Pseudomonas aeruginosa PA3081 – DUF1329 domain-containing protein

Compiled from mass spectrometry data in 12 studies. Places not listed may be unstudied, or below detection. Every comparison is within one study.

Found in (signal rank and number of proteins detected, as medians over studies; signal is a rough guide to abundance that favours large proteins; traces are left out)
cultured cells (Pseudomonas aeruginosa with Pseudomonas phage phiKZ) [rank 800 of 3000 (2 studies, 600 to 1000)]
cultured cells (Pseudomonas aeruginosa with Pseudomonas phage WCHPA-P1) [rank 910 of 3400 (1 study)]
cultured cells [rank 990 of 3300 (7 studies, 390 to 1500)]
intracellular in epithelial cells (Pseudomonas aeruginosa with Homo sapiens) [rank 2300 of 4200 (1 study)]

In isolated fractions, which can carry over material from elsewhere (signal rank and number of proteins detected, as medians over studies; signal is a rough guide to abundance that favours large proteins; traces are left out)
cultured cells, cell surface [rank 150 of 930 (1 study)]
cultured cells, extracellular vesicles [rank 410 of 1800 (1 study)]

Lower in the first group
piperacillin (4 h) vs untreated 4 h control, in Pseudomonas aeruginosa clinical isolate LESB58 grown in cation-adjusted Mueller-Hinton broth: 1.8-fold (n=4)